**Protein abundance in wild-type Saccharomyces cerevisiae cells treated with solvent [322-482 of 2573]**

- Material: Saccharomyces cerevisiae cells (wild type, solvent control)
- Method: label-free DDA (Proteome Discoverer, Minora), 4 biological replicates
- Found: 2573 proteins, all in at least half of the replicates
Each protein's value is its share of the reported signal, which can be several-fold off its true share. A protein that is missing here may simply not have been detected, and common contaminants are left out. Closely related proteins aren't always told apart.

{"rank": 322, "gene name": "CYT1", "name": "Cytochrome c1, heme protein, mitochondrial", "abundance (ppm)": 600}
{"rank": 323, "gene name": "SEC53", "name": "Phosphomannomutase", "abundance (ppm)": 590}
{"rank": 324, "gene name": "RPS12", "name": "Small ribosomal subunit protein eS12", "abundance (ppm)": 590}
{"rank": 325, "gene name": "RIP1", "name": "Cytochrome b-c1 complex subunit Rieske, mitochondrial", "abundance (ppm)": 590}
{"rank": 326, "gene name": "PYC1", "name": "Pyruvate carboxylase 1", "abundance (ppm)": 590}
{"rank": 327, "gene name": "ADO1", "name": "Adenosine kinase", "abundance (ppm)": 580}
{"rank": 328, "gene name": "COX4", "name": "Cytochrome c oxidase subunit 4, mitochondrial", "abundance (ppm)": 580}
{"rank": 329, "gene name": "ATG7", "name": "Ubiquitin-like modifier-activating enzyme ATG7", "abundance (ppm)": 580}
{"rank": 330, "gene name": "HSP30", "name": "30 kDa heat shock protein", "abundance (ppm)": 580}
{"rank": 331, "gene name": "GCD11", "name": "Eukaryotic translation initiation factor 2 subunit gamma", "abundance (ppm)": 580}
{"rank": 332, "gene name": "COX2", "name": "Cytochrome c oxidase subunit 2", "abundance (ppm)": 570}
{"rank": 333, "gene name": "RPT2", "name": "26S proteasome regulatory subunit 4 homolog", "abundance (ppm)": 570}
{"rank": 334, "gene name": "OAC1", "name": "Mitochondrial oxaloacetate transport protein", "abundance (ppm)": 560}
{"rank": 335, "gene name": "HHT1", "name": "Histone H3", "abundance (ppm)": 560}
{"rank": 336, "gene name": "EGD2", "name": "Nascent polypeptide-associated complex subunit alpha", "abundance (ppm)": 560}
{"rank": 337, "gene name": "ZUO1", "name": "Zuotin", "abundance (ppm)": 560}
{"rank": 338, "gene name": "KES1", "name": "Oxysterol-binding protein homolog 4", "abundance (ppm)": 560}
{"rank": 339, "gene name": "TRP5", "name": "Tryptophan synthase", "abundance (ppm)": 560}
{"rank": 340, "gene name": "SOD2", "name": "Superoxide dismutase [Mn], mitochondrial", "abundance (ppm)": 550}
{"rank": 341, "gene name": "HRK1", "name": "Serine/threonine-protein kinase HRK1", "abundance (ppm)": 550}
{"rank": 342, "gene name": "GAL10", "name": "Bifunctional protein GAL10", "abundance (ppm)": 550}
{"rank": 343, "gene name": "TES1", "name": "Peroxisomal acyl-coenzyme A thioester hydrolase 1", "abundance (ppm)": 550}
{"rank": 344, "gene name": "ARO1", "name": "Pentafunctional AROM polypeptide", "abundance (ppm)": 550}
{"rank": 345, "gene name": "EFB1", "name": "Elongation factor 1-beta", "abundance (ppm)": 550}
{"rank": 346, "gene name": "RPL15A", "name": "Large ribosomal subunit protein eL15A", "abundance (ppm)": 550}
{"rank": 347, "gene name": "CAT2", "name": "Carnitine O-acetyltransferase, mitochondrial", "abundance (ppm)": 540}
{"rank": 348, "gene name": "RPN2", "name": "26S proteasome regulatory subunit RPN2", "abundance (ppm)": 540}
{"rank": 349, "gene name": "SAR1", "name": "Small COPII coat GTPase SAR1", "abundance (ppm)": 530}
{"rank": 350, "gene name": "YPL225W", "name": "Protein PBDC1 homolog", "abundance (ppm)": 530}
{"rank": 351, "gene name": "YIM1", "name": "Protein YIM1", "abundance (ppm)": 530}
{"rank": 352, "gene name": "SUP35", "name": "Eukaryotic peptide chain release factor GTP-binding subunit", "abundance (ppm)": 520}
{"rank": 353, "gene name": "YCP4", "name": "Flavoprotein-like protein YCP4", "abundance (ppm)": 510}
{"rank": 354, "gene name": "LAP3", "name": "Cysteine proteinase 1, mitochondrial", "abundance (ppm)": 510}
{"rank": 355, "gene name": "RPS7A", "name": "Small ribosomal subunit protein eS7A", "abundance (ppm)": 510}
{"rank": 356, "gene name": "AIP1", "name": "Actin-interacting protein 1", "abundance (ppm)": 500}
{"rank": 357, "gene name": "CRM1", "name": "Exportin-1", "abundance (ppm)": 500}
{"rank": 358, "gene name": "SEC26", "name": "Coatomer subunit beta", "abundance (ppm)": 500}
{"rank": 359, "gene name": "RPL16A", "name": "Large ribosomal subunit protein uL13A", "abundance (ppm)": 500}
{"rank": 360, "gene name": "IST2", "name": "Increased sodium tolerance protein 2", "abundance (ppm)": 500}
{"rank": 361, "gene name": "MRP7", "name": "Large ribosomal subunit protein bL27m", "abundance (ppm)": 500}
{"rank": 362, "gene name": "RPN5", "name": "26S proteasome regulatory subunit RPN5", "abundance (ppm)": 500}
{"rank": 363, "gene name": "SHM1", "name": "Serine hydroxymethyltransferase, mitochondrial", "abundance (ppm)": 500}
{"rank": 364, "gene name": "DPM1", "name": "Dolichol-phosphate mannosyltransferase", "abundance (ppm)": 500}
{"rank": 365, "gene name": "COF1", "name": "Cofilin", "abundance (ppm)": 500}
{"rank": 366, "gene name": "SEC17", "name": "Alpha-soluble NSF attachment protein", "abundance (ppm)": 500}
{"rank": 367, "gene name": "SEC31", "name": "Protein transport protein SEC31", "abundance (ppm)": 500}
{"rank": 368, "gene name": "VRP1", "name": "Verprolin", "abundance (ppm)": 500}
{"rank": 369, "gene name": "SHE10", "name": "Outer spore wall assembly protein SHE10", "abundance (ppm)": 490}
{"rank": 370, "gene name": "DCS1", "name": "m7GpppX diphosphatase", "abundance (ppm)": 490}
{"rank": 371, "gene name": "HTS1", "name": "Histidine--tRNA ligase, mitochondrial", "abundance (ppm)": 490}
{"rank": 372, "gene name": "BAT1", "name": "Branched-chain-amino-acid aminotransferase, mitochondrial", "abundance (ppm)": 490}
{"rank": 373, "gene name": "NOG1", "name": "Nucleolar GTP-binding protein 1", "abundance (ppm)": 490}
{"rank": 374, "gene name": "GRE1", "name": "Protein GRE1", "abundance (ppm)": 480}
{"rank": 375, "gene name": "STO1", "name": "Nuclear cap-binding protein complex subunit 1", "abundance (ppm)": 480}
{"rank": 376, "gene name": "RPL8B", "name": "Large ribosomal subunit protein eL8B", "abundance (ppm)": 480}
{"rank": 377, "gene name": "CYC1", "name": "Cytochrome c isoform 1", "abundance (ppm)": 480}
{"rank": 378, "gene name": "TRX2", "name": "Thioredoxin-2", "abundance (ppm)": 480}
{"rank": 379, "gene name": "CPA2", "name": "Carbamoyl phosphate synthase arginine-specific large chain", "abundance (ppm)": 470}
{"rank": 380, "gene name": "ABF2", "name": "ARS-binding factor 2, mitochondrial", "abundance (ppm)": 470}
{"rank": 381, "gene name": "MRPL3", "name": "Large ribosomal subunit protein mL44", "abundance (ppm)": 470}
{"rank": 382, "gene name": "TRM8", "name": "tRNA (guanine-N(7)-)-methyltransferase", "abundance (ppm)": 470}
{"rank": 383, "gene name": "RPL6A", "name": "Large ribosomal subunit protein eL6A", "abundance (ppm)": 470}
{"rank": 384, "gene name": "CAR1", "name": "Arginase", "abundance (ppm)": 470}
{"rank": 385, "gene name": "NTH1", "name": "Cytosolic neutral trehalase", "abundance (ppm)": 470}
{"rank": 386, "gene name": "GDI1", "name": "Rab GDP-dissociation inhibitor", "abundance (ppm)": 470}
{"rank": 387, "gene name": "YMR099C", "name": "Glucose-6-phosphate 1-epimerase", "abundance (ppm)": 460}
{"rank": 388, "gene name": "CCT2", "name": "T-complex protein 1 subunit beta", "abundance (ppm)": 460}
{"rank": 389, "gene name": "CUB1", "name": "Cu(2+) suppressing and bleomycin sensitive protein 1", "abundance (ppm)": 460}
{"rank": 390, "gene name": "HFD1", "name": "Fatty aldehyde dehydrogenase HFD1", "abundance (ppm)": 460}
{"rank": 391, "gene name": "RPL4A", "name": "Large ribosomal subunit protein uL4A", "abundance (ppm)": 450}
{"rank": 392, "gene name": "CCT8", "name": "T-complex protein 1 subunit theta", "abundance (ppm)": 450}
{"rank": 393, "gene name": "QCR7", "name": "Cytochrome b-c1 complex subunit 7, mitochondrial", "abundance (ppm)": 450}
{"rank": 394, "gene name": "GLN1", "name": "Glutamine synthetase", "abundance (ppm)": 450}
{"rank": 395, "gene name": "PEP4", "name": "Saccharopepsin", "abundance (ppm)": 450}
{"rank": 396, "gene name": "LYS12", "name": "Homoisocitrate dehydrogenase, mitochondrial", "abundance (ppm)": 450}
{"rank": 397, "gene name": "SGT2", "name": "Small glutamine-rich tetratricopeptide repeat-containing protein 2", "abundance (ppm)": 450}
{"rank": 398, "gene name": "WHI2", "name": "Growth regulation protein", "abundance (ppm)": 450}
{"rank": 399, "gene name": "ADE13", "name": "Adenylosuccinate lyase", "abundance (ppm)": 440}
{"rank": 400, "gene name": "PUP2", "name": "Proteasome subunit alpha type-5", "abundance (ppm)": 440}
{"rank": 401, "gene name": "APE1", "name": "Vacuolar aminopeptidase 1", "abundance (ppm)": 440}
{"rank": 402, "gene name": "NPR1", "name": "Nitrogen permease reactivator protein", "abundance (ppm)": 440}
{"rank": 403, "gene name": "SEC21", "name": "Coatomer subunit gamma", "abundance (ppm)": 440}
{"rank": 404, "gene name": "PRE7", "name": "Proteasome subunit beta type-6", "abundance (ppm)": 440}
{"rank": 405, "gene name": "RVS161", "name": "Reduced viability upon starvation protein 161", "abundance (ppm)": 440}
{"rank": 406, "gene name": "SAC1", "name": "Phosphatidylinositol-3-phosphatase SAC1", "abundance (ppm)": 430}
{"rank": 407, "gene name": "GFA1", "name": "Glutamine--fructose-6-phosphate aminotransferase [isomerizing]", "abundance (ppm)": 430}
{"rank": 408, "gene name": "FUN12", "name": "Eukaryotic translation initiation factor 5B", "abundance (ppm)": 430}
{"rank": 409, "gene name": "FRS2", "name": "Phenylalanine--tRNA ligase alpha subunit", "abundance (ppm)": 430}
{"rank": 410, "gene name": "FUR1", "name": "Uracil phosphoribosyltransferase", "abundance (ppm)": 430}
{"rank": 411, "gene name": "PMA1", "name": "Plasma membrane ATPase 1", "abundance (ppm)": 430}
{"rank": 412, "gene name": "TUP1", "name": "General transcriptional corepressor TUP1", "abundance (ppm)": 430}
{"rank": 413, "gene name": "ILV6", "name": "Acetolactate synthase small subunit, mitochondrial", "abundance (ppm)": 430}
{"rank": 414, "gene name": "GTS1", "name": "Protein GTS1", "abundance (ppm)": 420}
{"rank": 415, "gene name": "DCS2", "name": "Inactive diphosphatase DCS2", "abundance (ppm)": 420}
{"rank": 416, "gene name": "YGR130C", "name": "Uncharacterized protein YGR130C", "abundance (ppm)": 420}
{"rank": 417, "gene name": "SEC27", "name": "Coatomer subunit beta'", "abundance (ppm)": 420}
{"rank": 418, "gene name": "RPL6B", "name": "Large ribosomal subunit protein eL6B", "abundance (ppm)": 420}
{"rank": 419, "gene name": "TIF3", "name": "Eukaryotic translation initiation factor 4B", "abundance (ppm)": 420}
{"rank": 420, "gene name": "RPL30", "name": "Large ribosomal subunit protein eL30", "abundance (ppm)": 420}
{"rank": 421, "gene name": "IDP1", "name": "Isocitrate dehydrogenase [NADP], mitochondrial", "abundance (ppm)": 420}
{"rank": 422, "gene name": "POT1", "name": "3-ketoacyl-CoA thiolase, peroxisomal", "abundance (ppm)": 420}
{"rank": 423, "gene name": "SUP45", "name": "Eukaryotic peptide chain release factor subunit 1", "abundance (ppm)": 420}
{"rank": 424, "gene name": "COP1", "name": "Coatomer subunit alpha", "abundance (ppm)": 420}
{"rank": 425, "gene name": "RPT6", "name": "26S proteasome regulatory subunit 8 homolog", "abundance (ppm)": 420}
{"rank": 426, "gene name": "RPL17A", "name": "Large ribosomal subunit protein uL22A", "abundance (ppm)": 420}
{"rank": 427, "gene name": "ATP7", "name": "ATP synthase subunit d, mitochondrial", "abundance (ppm)": 410}
{"rank": 428, "gene name": "ILV1", "name": "Threonine dehydratase, mitochondrial", "abundance (ppm)": 410}
{"rank": 429, "gene name": "NOP7", "name": "Pescadillo homolog", "abundance (ppm)": 410}
{"rank": 430, "gene name": "MCK1", "name": "Protein kinase MCK1", "abundance (ppm)": 410}
{"rank": 431, "gene name": "ARO8", "name": "Aromatic/aminoadipate aminotransferase 1", "abundance (ppm)": 410}
{"rank": 432, "gene name": "SDH3", "name": "Succinate dehydrogenase [ubiquinone] cytochrome b subunit, mitochondrial", "abundance (ppm)": 410}
{"rank": 433, "gene name": "BBC1", "name": "Myosin tail region-interacting protein MTI1", "abundance (ppm)": 410}
{"rank": 434, "gene name": "RGI1", "name": "Respiratory growth induced protein 1", "abundance (ppm)": 400}
{"rank": 435, "gene name": "NOP1", "name": "rRNA 2'-O-methyltransferase fibrillarin", "abundance (ppm)": 400}
{"rank": 436, "gene name": "ARP3", "name": "Actin-related protein 3", "abundance (ppm)": 400}
{"rank": 437, "gene name": "ADE16", "name": "Bifunctional purine biosynthesis protein ADE16", "abundance (ppm)": 400}
{"rank": 438, "gene name": "APE3", "name": "Aminopeptidase Y", "abundance (ppm)": 400}
{"rank": 439, "gene name": "RRP3", "name": "ATP-dependent rRNA helicase RRP3", "abundance (ppm)": 400}
{"rank": 440, "gene name": "KRS1", "name": "Lysine--tRNA ligase, cytoplasmic", "abundance (ppm)": 400}
{"rank": 441, "gene name": "URA7", "name": "CTP synthase 1", "abundance (ppm)": 400}
{"rank": 442, "gene name": "MIC60", "name": "MICOS complex subunit MIC60", "abundance (ppm)": 400}
{"rank": 443, "gene name": "YJR096W", "name": "Uncharacterized oxidoreductase YJR096W", "abundance (ppm)": 400}
{"rank": 444, "gene name": "RKI1", "name": "Ribose-5-phosphate isomerase", "abundance (ppm)": 400}
{"rank": 445, "gene name": "CIT2", "name": "Citrate synthase, peroxisomal", "abundance (ppm)": 400}
{"rank": 446, "gene name": "ADE6", "name": "Phosphoribosylformylglycinamidine synthase", "abundance (ppm)": 400}
{"rank": 447, "gene name": "TIF6", "name": "Eukaryotic translation initiation factor 6", "abundance (ppm)": 400}
{"rank": 448, "gene name": "TPK1", "name": "cAMP-dependent protein kinase type 1", "abundance (ppm)": 390}
{"rank": 449, "gene name": "QRI1", "name": "UDP-N-acetylglucosamine pyrophosphorylase", "abundance (ppm)": 390}
{"rank": 450, "gene name": "PGC1", "name": "Phosphatidylglycerol phospholipase C", "abundance (ppm)": 390}
{"rank": 451, "gene name": "ADE12", "name": "Adenylosuccinate synthetase", "abundance (ppm)": 390}
{"rank": 452, "gene name": "YPT1", "name": "GTP-binding protein YPT1", "abundance (ppm)": 390}
{"rank": 453, "gene name": "AGX1", "name": "Alanine--glyoxylate aminotransferase 1", "abundance (ppm)": 390}
{"rank": 454, "gene name": "SCS2", "name": "Vesicle-associated membrane protein-associated protein SCS2", "abundance (ppm)": 390}
{"rank": 455, "gene name": "SUB2", "name": "ATP-dependent RNA helicase SUB2", "abundance (ppm)": 390}
{"rank": 456, "gene name": "TAF2", "name": "Transcription initiation factor TFIID subunit 2", "abundance (ppm)": 390}
{"rank": 457, "gene name": "HIS7", "name": "Imidazole glycerol phosphate synthase hisHF", "abundance (ppm)": 380}
{"rank": 458, "gene name": "GCV1", "name": "Aminomethyltransferase, mitochondrial", "abundance (ppm)": 380}
{"rank": 459, "gene name": "SCL1", "name": "Proteasome subunit alpha type-1", "abundance (ppm)": 380}
{"rank": 460, "gene name": "DLD1", "name": "D-lactate dehydrogenase [cytochrome] 1, mitochondrial", "abundance (ppm)": 380}
{"rank": 461, "gene name": "BAT2", "name": "Branched-chain-amino-acid aminotransferase, cytosolic", "abundance (ppm)": 380}
{"rank": 462, "gene name": "GDB1", "name": "Glycogen debranching enzyme", "abundance (ppm)": 380}
{"rank": 463, "gene name": "GSY1", "name": "Glycogen [starch] synthase isoform 1", "abundance (ppm)": 380}
{"rank": 464, "gene name": "MRP8", "name": "Uncharacterized protein MRP8", "abundance (ppm)": 380}
{"rank": 465, "gene name": "AI1", "name": "Putative COX1/OXI3 intron 1 protein", "abundance (ppm)": 380}
{"rank": 466, "gene name": "HER1", "name": "HMG2-induced ER-remodeling protein 1", "abundance (ppm)": 380}
{"rank": 467, "gene name": "CYS3", "name": "Cystathionine gamma-lyase", "abundance (ppm)": 370}
{"rank": 468, "gene name": "SEC23", "name": "Protein transport protein SEC23", "abundance (ppm)": 370}
{"rank": 469, "gene name": "RPN1", "name": "26S proteasome regulatory subunit RPN1", "abundance (ppm)": 370}
{"rank": 470, "gene name": "ALD3", "name": "Aldehyde dehydrogenase [NAD(P)+] 2", "abundance (ppm)": 370}
{"rank": 471, "gene name": "GUA1", "name": "GMP synthase [glutamine-hydrolyzing]", "abundance (ppm)": 370}
{"rank": 472, "gene name": "HTA2", "name": "Histone H2A.2", "abundance (ppm)": 370}
{"rank": 473, "gene name": "TIM44", "name": "Mitochondrial import inner membrane translocase subunit TIM44", "abundance (ppm)": 360}
{"rank": 474, "gene name": "RHO1", "name": "GTP-binding protein RHO1", "abundance (ppm)": 360}
{"rank": 475, "gene name": "ILV3", "name": "Dihydroxy-acid dehydratase, mitochondrial", "abundance (ppm)": 360}
{"rank": 476, "gene name": "GCN1", "name": "eIF-2-alpha kinase activator GCN1", "abundance (ppm)": 360}
{"rank": 477, "gene name": "MRPL19", "name": "Large ribosomal subunit protein uL11m", "abundance (ppm)": 360}
{"rank": 478, "gene name": "RPS7B", "name": "Small ribosomal subunit protein eS7B", "abundance (ppm)": 360}
{"rank": 479, "gene name": "FRD1", "name": "Fumarate reductase 1", "abundance (ppm)": 350}
{"rank": 480, "gene name": "YMR226C", "name": "NADP-dependent 3-hydroxy acid dehydrogenase", "abundance (ppm)": 350}
{"rank": 481, "gene name": "GOR1", "name": "Glyoxylate reductase 1", "abundance (ppm)": 350}
{"rank": 482, "gene name": "PMI40", "name": "Mannose-6-phosphate isomerase", "abundance (ppm)": 350}